## KRT1 Keratin, type II cytoskeletal 1 in Homo sapiens

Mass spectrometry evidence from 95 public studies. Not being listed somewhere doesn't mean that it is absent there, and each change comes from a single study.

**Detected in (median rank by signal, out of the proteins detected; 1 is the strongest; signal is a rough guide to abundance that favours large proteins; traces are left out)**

- skin dermal-epidermal junction  no. 1 of 920 (1 study)
- epidermis  no. 2 of 1400 (6 studies, 1 to 42)
- skin epidermis  no. 1 of 240 (1 study)
- stratum corneum  no. 4 of 1800 (2 studies, 2 to 5)
- epidermis of skin equivalent  no. 6 of 3700 (1 study)
- skin  no. 4 of 1800 (16 studies, middle half 3 to 10)
- melanoma  no. 11 of 7300 (1 study)
- inner foreskin  no. 5 of 580 (1 study)
- skin organoid epidermis  no. 20 of 7100 (1 study)
- fingerprint skin  no. 2 of 57 (1 study)
- gingiva  no. 12 of 1400 (1 study)
- organotypic epidermis  no. 26 of 6700 (1 study)
- sweat  no. 10 of 940 (1 study)
- outer foreskin  no. 8 of 600 (1 study)
- dental plaque (microbial community with Homo sapiens)  no. 19 of 2500 (1 study)
- dermis  no. 25 of 2300 (3 studies, 5 to 78)
- wound fluid  no. 22 of 750 (1 study)
- gingival crevicular fluid (Homo sapiens with microbial community)  no. 46 of 2500 (1 study)
- head and neck squamous cell carcinoma tumor  no. 93 of 9200 (1 study)
- HGEK-16 gingival keratinocytes (Homo sapiens with Aggregatibacter aphrophilus with Aggregatibacter actinomycetemcomitans)  no. 57 of 3300 (1 study)
- oral squamous cell carcinoma  no. 70 of 4600 (1 study)
- HGEK-16 gingival keratinocytes (Homo sapiens with Aggregatibacter actinomycetemcomitans)  no. 75 of 3300 (1 study)
- epidermal keratinocytes  no. 71 of 2900 (3 studies, 6 to 130)
- oral squamous cell carcinoma tissue  no. 55 of 1700 (1 study)
- keratinocytes  no. 99 of 4000 (5 studies, 5 to 580)
- melanoma tumor  no. 83 of 2700 (1 study)
- gingival epithelial cells  no. 55 of 1100 (1 study)
- esophageal epithelium  no. 82 of 2500 (1 study)
- tonsil  no. 120 of 5000 (1 study)
- HGEK-16 gingival keratinocytes  no. 100 of 3100 (1 study)
- HSC-6 cells  no. 110 of 3200 (1 study)
- esophagus  no. 130 of 4600 (4 studies, 75 to 230)
- sputum  no. 72 of 1200 (4 studies, 64 to 210)
- hair shaft  no. 60 of 440 (2 studies, 51 to 70)
- dermal fibroblasts  no. 170 of 2900 (3 studies, 77 to 270)
- OECM-1 cells  no. 290 of 6700 (1 study)
- teratoma  no. 210 of 3400 (1 study)
- SCC-25 cells  no. 250 of 3300 (1 study)
- medulla oblongata  no. 240 of 2900 (1 study)
- dermal interstitial fluid  no. 160 of 1300 (1 study)
- HaCaT cells  no. 310 of 1900 (7 studies, 14 to 580)
- SCC13 cells  no. 570 of 4400 (1 study)
- seminal vesicle  no. 370 of 1800 (1 study)
- OKF6/TERT1 cells  no. 600 of 4100 (1 study)
- anus  no. 470 of 2600 (1 study)
- tumor interstitial fluid  no. 490 of 2200 (1 study)
- A431/CCKBR cells  no. 680 of 3500 (1 study)
- upper respiratory tract swabs (Homo sapiens with Severe acute respiratory syndrome coronavirus 2)  no. 410 of 1200 (1 study)
- placenta  no. 590 of 2500 (1 study)
- GAMG cells  no. 1200 of 7400 (1 study)
- prostate  no. 850 of 2500 (1 study)
- cornea (Mus musculus with Homo sapiens)  no. 520 of 830 (1 study)
- N/TERT keratinocytes  no. 1300 of 4700 (1 study)
- endometrium  no. 1200 of 4000 (1 study)
- parietal cortex  no. 1200 of 3700 (1 study)
- temporal lobe  no. 1400 of 3800 (1 study)
- occipital cortex  no. 1400 of 3800 (1 study)
- N/TERT-1 keratinocytes  no. 2000 of 6900 (1 study)
- SCaBER cells  no. 2600 of 5400 (1 study)

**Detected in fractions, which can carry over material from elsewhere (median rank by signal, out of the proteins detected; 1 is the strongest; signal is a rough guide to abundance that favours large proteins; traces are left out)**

- skin, amyloid fibril extract  no. 1 of 1900 (1 study)
- skin, soluble ECM extract  no. 2 of 700 (1 study)
- skin, cellular extract  no. 52 of 1500 (1 study)
- palmar fascia, decellularized extracellular matrix  no. 54 of 430 (1 study)
- wound fluid, peptide fraction (<30 kDa filtrate)  no. 82 of 840 (1 study)
- N/TERT keratinocytes, cell surface  no. 160 of 2800 (1 study)
- N/TERT keratinocytes, culture medium  no. 84 of 740 (1 study)
- HaCaT cells, culture medium  no. 140 of 1200 (2 studies, 110 to 180)
- A431 cells, culture medium  no. 140 of 1100 (1 study)

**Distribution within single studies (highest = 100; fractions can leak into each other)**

- stratum corneum 100, epidermis 20, dermis 1, subcutis 1

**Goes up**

- saliva of adults with stage III grade C periodontitis; 1 month after non-surgical periodontal treatment vs before treatment: 2.4× (n=10)
- saliva of adults with stage III grade C periodontitis; 6 months after non-surgical periodontal treatment vs before treatment: 1.8× (n=10)
- full-thickness skin biopsies from leg wounds of healthy older adults; 2 days after wounding vs 1 day after wounding: 1.3× (n=14)
- skin tape strips from adults with moderate-to-severe atopic dermatitis, abrocitinib arm; abrocitinib 4 weeks vs before treatment, lesional skin: 3.1× (n=11)

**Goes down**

- esophageal biopsies from humans; Barrett's esophagus vs normal esophagus: 13× (n=5)
- esophageal epithelial biopsies from adults; eosinophilic esophagitis vs healthy control: 1.6× (n=10)
- human HaCaT keratinocytes; TNF-α (10 ng/ml) vs untreated: 1.6× (n=6)
- laser-microdissected inner epidermis (excluding stratum corneum) of human skin biopsies; lesional vs non-lesional skin of psoriasis patients: 2× (n=8)
- laser-microdissected inner epidermis (excluding stratum corneum) of human skin biopsies; lesional psoriasis skin vs healthy control skin: 2× (n=8)
- skin biopsies of human volunteers and psoriasis patients; psoriatic lesional skin vs healthy skin: 2.2× (n=5)
- skin biopsies of human volunteers and psoriasis patients; lesional vs normally looking skin of psoriasis patients: 2.1× (n=5)

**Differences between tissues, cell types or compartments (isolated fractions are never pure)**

- Homo sapiens; red blood cells vs dermal interstitial fluid: 3.2× higher (n=5)
- Homo sapiens; SCC-25 cells vs HSC-6 cells: 1.6× lower (n=3)

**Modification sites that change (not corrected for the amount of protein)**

- S344 phosphorylation (P04264): human skin-derived mast cells cultured from foreskin tissue; SCF (30 min) vs untreated: 1.8× higher (n=3)
- S609 phosphorylation (P04264): human HaCaT cells; 10% serum (10 min) vs untreated: 1.8× lower (n=4)